**CD300E – CMRF35-like molecule 2, Homo sapiens**

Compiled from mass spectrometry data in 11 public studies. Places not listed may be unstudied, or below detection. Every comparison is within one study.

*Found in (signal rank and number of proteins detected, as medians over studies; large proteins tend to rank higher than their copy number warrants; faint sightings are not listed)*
• urine | #580 of 2000 (7 studies, 220 to 1500)
• monocytes | #2700 of 3900 (1 study)
• monocyte-derived macrophages | #3800 of 5700 (1 study)

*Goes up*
• human iPSC-derived macrophages (KOLF2 line) differentiated in culture | LPS (24 h) vs unstimulated | 12-fold (n=3)
• urine of human adults | Crohn's disease vs healthy controls | 3.3-fold (n=50)

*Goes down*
• urine of adult people | CKD stage 5 vs healthy controls | 3.1-fold (n=6)
• urine of adult people | CKD stage 5 vs CKD stage 1 | 3.4-fold (n=9)